== SDR3c (Short-chain dehydrogenase reductase 3c), Arabidopsis thaliana ==

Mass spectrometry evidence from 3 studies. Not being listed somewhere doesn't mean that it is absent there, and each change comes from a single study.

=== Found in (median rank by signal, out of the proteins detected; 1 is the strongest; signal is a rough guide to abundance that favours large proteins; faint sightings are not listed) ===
seed	rank 550 of 7800 (1 study)
dry seed	rank 680 of 2800 (1 study)

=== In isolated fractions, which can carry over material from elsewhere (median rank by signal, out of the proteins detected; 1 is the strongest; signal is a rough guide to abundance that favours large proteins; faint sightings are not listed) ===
seed, monosomes	rank 1700 of 6300 (1 study)
seed, polysomes	rank 1800 of 6400 (1 study)

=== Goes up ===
Cvi-0 vs Col-0, imbibed seeds, monosomal fraction, in seeds of Arabidopsis thaliana accession Cvi-0 vs seeds of Arabidopsis thaliana accession Col-0: 4.3× (n=3)
Cvi-0 vs Col-0, imbibed seeds, polysomal fraction, in seeds of Arabidopsis thaliana accession Cvi-0 vs seeds of Arabidopsis thaliana accession Col-0: 4.8× (n=3)

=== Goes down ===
imbibed (48 h) vs freshly harvested seeds, polysomal fraction, in seeds of Arabidopsis thaliana accession Col-0: 3.8× (n=3)